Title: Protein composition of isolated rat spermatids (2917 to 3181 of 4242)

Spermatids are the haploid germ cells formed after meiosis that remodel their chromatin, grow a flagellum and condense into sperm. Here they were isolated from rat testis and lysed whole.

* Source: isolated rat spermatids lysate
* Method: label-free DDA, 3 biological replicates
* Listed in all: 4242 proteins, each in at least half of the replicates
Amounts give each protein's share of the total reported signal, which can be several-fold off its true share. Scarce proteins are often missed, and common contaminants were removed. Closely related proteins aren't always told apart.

gene	description	abundance (ppm)	found_in
Dkc1	H/ACA ribonucleoprotein complex subunit DKC1	9.7	3/3
Capns1	Calpain small subunit 1	9.7	3/3
Wdr3	WD repeat domain 3	9.7	3/3
Htra2	HtrA serine peptidase 2	9.6	3/3
Celf1	CUGBP Elav-like family member 1	9.6	3/3
Purb	Transcriptional regulator protein Pur-beta	9.6	3/3
Thbs1	Thrombospondin 1	9.6	3/3
H4f3	H1.3 linker histone, cluster member	9.6	3/3
Ccp110	Centriolar coiled-coil protein 110	9.6	3/3
Hacd2	Very-long-chain (3R)-3-hydroxyacyl-CoA dehydratase	9.5	3/3
Prpf4	PRP4 pre-mRNA processing factor 4 homolog (Yeast)	9.5	3/3
Atp11c	Phospholipid-transporting ATPase	9.5	3/3
Fxr2	FMR1 autosomal homolog 2	9.5	3/3
Drc7	Dynein regulatory complex subunit 7	9.5	3/3
Actb	Actin, cytoplasmic 1	9.5	3/3
Ndc1	Nucleoporin NDC1	9.5	3/3
Pelp1	Proline-, glutamic acid- and leucine-rich protein 1	9.5	2/3
Rab28	Ras-related protein Rab-28	9.5	3/3
Nipsnap1	4-nitrophenylphosphatase domain and non-neuronal SNAP25-like protein homolog 1 (C. elegans), isoform CRA_b	9.5	3/3
Fn1	Fibronectin	9.5	3/3
Ndufv3	NADH dehydrogenase (Ubiquinone) flavoprotein 3-like, isoform CRA_a	9.4	3/3
Samd4a	Protein Smaug homolog 1	9.4	3/3
Srp14	RCG26543, isoform CRA_b	9.4	3/3
Vwa9	von Willebrand factor A domain-containing protein 9	9.4	3/3
Q66H33	Uncharacterized protein C3orf38 homolog	9.4	3/3
Usp30	Ubiquitin carboxyl-terminal hydrolase 30	9.4	3/3
Snu13	NHP2-like protein 1	9.4	3/3
Btrc	Beta-transducin repeat-containing E3 ubiquitin protein ligase	9.3	3/3
Vamp7	Vesicle-associated membrane protein 7	9.3	3/3
Ndufaf5	Arginine-hydroxylase NDUFAF5, mitochondrial	9.3	3/3
Scrn2	Secernin-2	9.3	3/3
Dnajc15	DnaJ (Hsp40) homolog, subfamily C, member 15 (Predicted), isoform CRA_a	9.2	3/3
Mrpl22	39S ribosomal protein L22, mitochondrial	9.2	3/3
Lig1	DNA ligase	9.2	3/3
Eif2s3y	Eukaryotic translation initiation factor 2 subunit 3, Y-linked	9.2	3/3
Scarb2	Lysosome membrane protein 2	9.2	3/3
Inpp5k	Inositol polyphosphate-5-phosphatase K	9.2	3/3
Vwa5a	von Willebrand factor A domain-containing protein 5A	9.1	3/3
LOC103694855	Globin a1	9.1	3/3
Ift22	Intraflagellar transport protein 22 homolog	9.1	3/3
Tax1bp1	Tax1-binding protein 1 homolog	9.1	3/3
Ubqln2	Ubiquilin 2	9.1	3/3
Prpf3	Pre-mRNA-processing factor 3	9.1	3/3
Bcas2	BCAS2, pre-mRNA-processing factor	9.1	3/3
Arl6ip1	ADP-ribosylation factor-like 6 interacting protein 1	9.1	3/3
Ostc	Oligosaccharyltransferase complex subunit OSTC	9	2/3
Dnajc9	DnaJ (Hsp40) homolog, subfamily C, member 9 (Predicted)	9	3/3
Lypla2	Acyl-protein thioesterase 2	9	3/3
Dhx36	ATP-dependent DNA/RNA helicase DHX36	9	3/3
Anapc5	Anaphase-promoting complex subunit 5	9	3/3
Sphk1	Sphingosine kinase 1	9	3/3
Ints11	Integrator complex subunit 11	9	3/3
Dbt	Dihydrolipoamide acetyltransferase component of pyruvate dehydrogenase complex	9	3/3
Med15	Mediator complex subunit 15	9	3/3
Rcc1	LOC682908 protein	9	3/3
Rabgap1	G protein-coupled receptor 21 (Predicted), isoform CRA_a	9	3/3
Slc25a4	ADP/ATP translocase 1	9	3/3
Abcd3	ATP-binding cassette sub-family D member 3	8.9	3/3
Cope	Coatomer protein complex, subunit epsilon	8.9	3/3
Map7	Microtubule-associated protein 7	8.9	3/3
Fam134c	Fam134c protein	8.9	3/3
Rab11fip1	Rab11 family-interacting protein 1	8.9	3/3
Col6a1	Collagen type VI alpha 1 chain	8.9	3/3
Rnf2	E3 ubiquitin-protein ligase RING2	8.9	3/3
Ssu72	RNA polymerase II subunit A C-terminal domain phosphatase SSU72	8.9	3/3
Gnas	GNAS complex locus	8.9	3/3
Tbc1d13	TBC1 domain family, member 13	8.8	3/3
Lrch3	Leucine-rich repeats and calponin homology domain-containing 3	8.8	3/3
Smc1a	Structural maintenance of chromosomes protein 1A	8.8	3/3
Ubr7	Ubiquitin protein ligase E3 component n-recognin 7 (putative)	8.8	3/3
Smarca2	SWI/SNF-related, matrix-associated, actin-dependent regulator of chromatin, subfamily a, member 2	8.8	3/3
Armc6	Armadillo repeat-containing 6	8.8	3/3
Entpd2	Ectonucleoside triphosphate diphosphohydrolase 2	8.8	3/3
Esd	S-formylglutathione hydrolase	8.8	3/3
Ppp3ca	Protein phosphatase 3 catalytic subunit alpha	8.7	3/3
Brd8	Bromodomain-containing 8	8.7	3/3
Slc27a4	Solute carrier family 27 (Fatty acid transporter), member 4	8.7	3/3
Supt6h	SPT6 homolog, histone chaperone	8.7	3/3
Crk	Adapter molecule crk	8.7	3/3
Slc25a12	Electrogenic aspartate/glutamate antiporter SLC25A12, mitochondrial	8.7	3/3
Spata19	Spermatogenesis-associated protein 19, mitochondrial	8.7	3/3
Dhodh	Dihydroorotate dehydrogenase (quinone), mitochondrial	8.7	3/3
Cyfip1	Cytoplasmic FMR1 interacting protein 1 (Predicted)	8.7	3/3
Spr	Sepiapterin reductase	8.7	3/3
Sncb	Beta-synuclein	8.6	3/3
Plbd1	Phospholipase B-like 1	8.6	3/3
Dcaf6	DDB1 and CUL4-associated factor 6	8.6	3/3
Preb	Prolactin regulatory element-binding protein	8.6	3/3
Mapkbp1	Mitogen activated protein kinase binding protein 1 (Predicted)	8.6	3/3
Nf1	Neurofibromin	8.6	3/3
Pias4	Pias4 protein	8.6	3/3
Nelfe	Negative elongation factor complex member E	8.6	3/3
Aip	AH receptor-interacting protein	8.6	3/3
Ddx21	Nucleolar RNA helicase 2	8.5	3/3
Naa11	N-alpha-acetyltransferase 11	8.5	3/3
Arpc1b	Actin-related protein 2/3 complex subunit 1B	8.5	3/3
Sec24a	SEC24 homolog A, COPII coat complex component	8.5	3/3
Lrrc59	Leucine-rich repeat-containing protein 59	8.5	3/3
Tnks1bp1	Tankyrase 1-binding protein 1	8.5	3/3
Acad8	Uncharacterized protein	8.4	3/3
Elp2	Elongator complex protein 2	8.4	3/3
Lgmn	Legumain	8.4	3/3
Rraga	Ras-related GTP-binding protein A	8.4	3/3
Strn	RCG61894, isoform CRA_a	8.4	3/3
B4galnt1	Beta-1,4 N-acetylgalactosaminyltransferase 1	8.4	3/3
Nrf1	Nrf1 protein	8.4	3/3
Abhd10	Palmitoyl-protein thioesterase ABHD10, mitochondrial	8.4	3/3
Ttc30b	Tetratricopeptide repeat protein 30B	8.4	3/3
Bag2	Bag2 protein	8.3	3/3
Cfap20	Cilia- and flagella-associated protein 20	8.3	3/3
Rps4x	40S ribosomal protein S4	8.3	3/3
Aldh4a1	Delta-1-pyrroline-5-carboxylate dehydrogenase, mitochondrial	8.3	3/3
Dhx8	DEAH (Asp-Glu-Ala-His) box polypeptide 8	8.3	3/3
Plcb3	1-phosphatidylinositol 4,5-bisphosphate phosphodiesterase beta-3	8.3	3/3
Emc1	ER membrane protein complex subunit 1	8.2	3/3
Sparc	SPARC	8.2	3/3
Arhgef17	Uncharacterized protein	8.2	3/3
Hist3h2ba	Histone H2B	8.2	3/3
Edrf1	Erythroid differentiation regulatory factor 1	8.2	3/3
Gnpda2	Glucosamine-6-phosphate isomerase	8.1	3/3
Nol8	Nucleolar protein 8	8.1	3/3
Luc7l2	LUC7-like 2 (S. cerevisiae)	8.1	3/3
Sdf2	Stromal cell derived factor 2 (Predicted), isoform CRA_b	8.1	3/3
Trmt10a	tRNA methyltransferase 10 homolog A	8.1	3/3
Cstf1	Cleavage stimulation factor subunit 1	8.1	3/3
Sardh	Sarcosine dehydrogenase, mitochondrial	8.1	3/3
Sec11a	Signal peptidase complex catalytic subunit SEC11	8.1	3/3
Bzw2	Basic leucine zipper and W2 domain-containing protein 2	8	3/3
Ncaph	Condensin complex subunit 2	8	3/3
Nckap1	Nck-associated protein 1	8	3/3
Optn	Optineurin	8	3/3
NEWGENE_621351	Collagen, type I, alpha 2	8	3/3
Raver1	Ribonucleoprotein PTB-binding 1	8	3/3
Crabp2	Cellular retinoic acid-binding protein 2	8	3/3
LOC100909464	Serine/threonine-protein phosphatase 2A 56 kDa regulatory subunit delta isoform-like	8	3/3
Hint2	Histidine triad nucleotide binding protein 2 (Predicted), isoform CRA_a	8	3/3
Agbl5	Cytosolic carboxypeptidase-like protein 5	7.9	3/3
Prpf31	PRP31 pre-mRNA processing factor 31 homolog (Yeast) (Predicted)	7.8	3/3
Gpnmb	Transmembrane glycoprotein NMB	7.8	2/3
LOC108348078	ATP-dependent zinc metalloprotease YME1L1-like	7.8	3/3
LOC100911047	X-linked lymphocyte-regulated protein 3A-like	7.8	3/3
Lsm8	LSM8 homolog, U6 small nuclear RNA associated (S. cerevisiae)	7.8	3/3
Txlna	Taxilin alpha	7.8	3/3
Gcdh	Glutaryl-CoA dehydrogenase	7.8	3/3
Ciao1	Probable cytosolic iron-sulfur protein assembly protein CIAO1	7.8	3/3
Bcar1	Breast cancer anti-estrogen resistance protein 1	7.8	3/3
Nfib	Nuclear factor 1	7.7	3/3
Akr1b7	Aldo-keto reductase family 1 member B7	7.7	3/3
Srp72	Signal recognition particle subunit SRP72	7.7	3/3
Acadm	Medium-chain specific acyl-CoA dehydrogenase, mitochondrial	7.6	3/3
Gas7	Growth arrest-specific protein 7	7.6	3/3
Ktn1	Kinectin 1	7.6	3/3
Iba57	IBA57 homolog, iron-sulfur cluster assembly	7.6	3/3
Rtf1	Rtf1, Paf1/RNA polymerase II complex component, homolog (S. cerevisiae)	7.6	3/3
Rbbp7	Histone-binding protein RBBP7	7.6	3/3
Dhrs7	Dehydrogenase/reductase 7	7.6	3/3
Srsf10	FUS interacting protein (Serine-arginine rich) 1	7.6	3/3
Pccb	Propionyl coenzyme A carboxylase, beta polypeptide	7.6	3/3
Vps45	Vacuolar protein sorting-associated protein 45	7.6	3/3
Cux1	Homeobox protein cut-like 1	7.5	3/3
Alg5	ALG5, dolichyl-phosphate beta-glucosyltransferase	7.5	3/3
Actn4	Alpha-actinin-4	7.5	3/3
Gtf2e1	General transcription factor II E, polypeptide 1 (Alpha subunit)	7.4	3/3
Aftph	Aftiphilin	7.4	3/3
Dsp	Desmoplakin	7.4	3/3
Ptcd3	Pentatricopeptide repeat domain 3	7.4	3/3
Usp40	Ubiquitin-specific peptidase 40	7.4	3/3
Vps26a	Vacuolar protein sorting-associated protein 26A	7.4	3/3
Myh14	Myosin heavy chain 14	7.4	3/3
Trappc3	Trafficking protein particle complex subunit 3	7.4	3/3
Tmod3	RCG25684, isoform CRA_a	7.4	3/3
Jund	Transcription factor JunD	7.3	3/3
Pold3	Polymerase (DNA-directed), delta 3, accessory subunit	7.3	3/3
Atp9a	Phospholipid-transporting ATPase	7.3	3/3
Mfge8	Lactadherin	7.3	3/3
Cwc22	CWC22 spliceosome-associated protein homolog	7.3	3/3
Vps39	VPS39 HOPS complex subunit	7.3	3/3
Wdr91	WD repeat-containing protein 91	7.3	3/3
Bscl2	Seipin	7.3	3/3
Pdxp	Pdxp protein	7.3	3/3
Myl4	Myosin light chain 4	7.3	3/3
LOC103690022	Protein N-terminal asparagine amidohydrolase	7.3	3/3
Gsdma	Gasdermin A	7.3	3/3
Snx18	Sorting nexin	7.3	3/3
H6pd	Hexose-6-phosphate dehydrogenase (Glucose 1-dehydrogenase) (Predicted), isoform CRA_b	7.3	2/3
Flii	FLII, actin-remodeling protein	7.2	3/3
Ugdh	UDP-glucose 6-dehydrogenase	7.2	3/3
Ddah2	Putative hydrolase DDAH2	7.2	3/3
Fkbp10	Peptidylprolyl isomerase	7.2	3/3
Rbm4b	RNA-binding protein 4B	7.2	3/3
Ctsb	Cathepsin B	7.2	3/3
Slc35b2	D-serine modulator-1	7.2	3/3
Casc3	Protein CASC3	7.2	3/3
Mpc1l	Mitochondrial pyruvate carrier	7.2	3/3
Pank2	Pantothenate kinase 2	7.1	3/3
Usp48	Uncharacterized protein	7.1	3/3
Mcrip1	Mapk-regulated corepressor-interacting protein 1	7.1	3/3
Cnn3	Calponin-3	7.1	3/3
Ppp1r10	Protein phosphatase 1, regulatory subunit 10	7.1	3/3
Fhod1	Formin homology 2 domain-containing 1	7.1	3/3
Trmt112	Similar to RIKEN cDNA 0610038D11 (Predicted), isoform CRA_b	7.1	3/3
Tyw1	Radical S-adenosyl methionine and flavodoxin domains 1 (Predicted), isoform CRA_a	7.1	3/3
Dguok	Deoxyguanosine kinase	7.1	3/3
Mrps34	Mitochondrial ribosomal protein S34	7.1	3/3
Smarce1	SWI/SNF-related matrix-associated actin-dependent regulator of chromatin subfamily E member 1	7.1	3/3
Nsdhl	Sterol-4-alpha-carboxylate 3-dehydrogenase, decarboxylating	7	3/3
Nosip	Nitric oxide synthase-interacting protein	7	3/3
Tox4	Epidermal Langerhans cell protein LCP1	7	3/3
Gns	N-acetylglucosamine-6-sulfatase	7	3/3
Gamt	Guanidinoacetate N-methyltransferase	7	3/3
Mrps22	Mitochondrial ribosomal protein S22	6.9	3/3
Hacd3	Very-long-chain (3R)-3-hydroxyacyl-CoA dehydratase	6.9	3/3
Fam98c	Family with sequence similarity 98, member C	6.9	3/3
Itga1	Integrin alpha-1	6.9	3/3
Wdr77	Methylosome protein WDR77	6.9	3/3
Map3k21	Uncharacterized protein	6.9	3/3
Prss50	Uncharacterized protein	6.8	3/3
Tpm2	Similar to tropomyosin 1, embryonic fibroblast-rat, isoform CRA_c	6.8	3/3
Polr2g	DNA-directed RNA polymerase II subunit RPB7	6.8	3/3
Gga1	Golgi associated, gamma adaptin ear containing, ARF binding protein 1	6.8	3/3
Amdhd2	N-acetylglucosamine-6-phosphate deacetylase	6.8	3/3
Camk2d	Calcium/calmodulin-dependent protein kinase type II subunit delta	6.8	3/3
Abhd4	Abhydrolase domain containing 4 (Predicted)	6.8	3/3
Accs	1-aminocyclopropane-1-carboxylate synthase homolog	6.8	3/3
Usp10	Ubiquitin carboxyl-terminal hydrolase 10	6.8	3/3
Kyat3	Kynurenine--oxoglutarate transaminase 3	6.8	3/3
Ubr2	Ubiquitin protein ligase E3 component n-recognin 2	6.8	3/3
RGD1559903	Similar to RIKEN cDNA 1700049L16	6.8	3/3
Akap2	A-kinase anchor protein 2	6.8	3/3
Dnmt3a	DNA (cytosine-5)-methyltransferase 3A	6.8	3/3
Abhd12	Lysophosphatidylserine lipase ABHD12	6.8	3/3
Naa35	N-alpha-acetyltransferase 35, NatC auxiliary subunit	6.8	3/3
Gphn	Gephyrin	6.8	3/3
Smarcd1	SWI/SNF related, matrix associated, actin dependent regulator of chromatin, subfamily d, member 1 (Predicted)	6.8	3/3
Pla2g7	Phospholipase A2 group VII	6.7	3/3
Nxf7	Nuclear RNA export factor 7	6.7	3/3
Rbm5	RNA-binding protein 5	6.7	3/3
Tnpo1	Transportin 1	6.7	3/3
Cnpy2	Canopy 2 homolog (Zebrafish)	6.7	3/3
Rp9	Retinitis pigmentosa 9	6.7	3/3
Arid2	AT-rich interaction domain 2	6.7	3/3
Smpd4	Sphingomyelin phosphodiesterase 4	6.7	3/3
Cpne3	Copine 3	6.7	3/3
Clk2	Secretory carrier-associated membrane protein	6.7	3/3
Man2a1	Alpha-mannosidase 2	6.6	3/3
Cdk16	Cyclin-dependent kinase 16	6.6	2/3
Igf2r	Insulin-like growth factor 2 receptor	6.6	3/3
Cc2d1b	Coiled-coil and C2 domain-containing protein 1B	6.6	3/3
Thoc7	THO complex 7	6.6	3/3
Lsg1	Large subunit GTPase 1 homolog	6.6	3/3
Tma7	Translation machinery associated 7 homolog	6.6	3/3
Smarcb1	SWI/SNF related, matrix associated, actin dependent regulator of chromatin, subfamily b, member 1	6.6	3/3
Clptm1l	CLPTM1-like	6.6	3/3
Sept11	Septin 6 (Predicted), isoform CRA_b	6.6	3/3
Usp26	Ubiquitin carboxyl-terminal hydrolase	6.6	3/3
Tial1	Tia1 cytotoxic granule-associated RNA binding protein-like 1	6.6	3/3
Trim24	Trim24 protein	6.5	3/3
Myl6	Myosin light polypeptide 6	6.5	3/3
RGD1311345	Similar to CG9752-PA	6.5	3/3
Atp6v0a1	V-type proton ATPase subunit a	6.5	3/3
Gpc4	Glypican 4	6.5	3/3
Vps13c	Uncharacterized protein	6.5	3/3
M6pr	Cation-dependent mannose-6-phosphate receptor	6.5	3/3
Btd	Biotinidase	6.5	3/3
Cpsf6	Cleavage and polyadenylation specific factor 6, 68kDa (Predicted), isoform CRA_b	6.5	3/3